# Negative-mode lipid species in latex of Hevea confusa (H. pauciflora var. coriacea)

Latex was tapped from seven-year-old trees of Hevea confusa, a close relative of the rubber tree that is treated as a variety of Hevea pauciflora. All trees grew in one species collection in Sumatra, were rarely tapped, and were sampled on the same morning. Lipids were extracted from the latex with chloroform and methanol and measured by liquid chromatography–tandem mass spectrometry in negative ion mode. The latex was not treated with preservatives, to mimic field-to-factory handling.

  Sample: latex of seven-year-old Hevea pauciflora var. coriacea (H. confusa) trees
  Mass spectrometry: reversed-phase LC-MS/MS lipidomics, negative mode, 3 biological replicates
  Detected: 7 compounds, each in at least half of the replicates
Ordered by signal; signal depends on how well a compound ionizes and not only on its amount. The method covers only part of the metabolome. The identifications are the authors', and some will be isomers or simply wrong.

  PA 18:1_18:1
  PA 18:0_18:1
  PA 18:1_18:2
  PA 18:2_18:2
  PA 16:0_18:1
  PI 16:0_18:2
  FA 24:0;(2OH)

Phosphatidic acids, mostly with two C18 chains such as PA 18:1_18:1 and PA 18:0_18:1, make up most of the signal. Phosphatidic acid in latex stored without lipase inhibitors may partly come from phospholipase D breakdown of membrane phospholipids after tapping. Neutral lipids such as triacylglycerols and sterol esters ionize poorly in negative mode, so they do not appear here even though they are major latex lipids.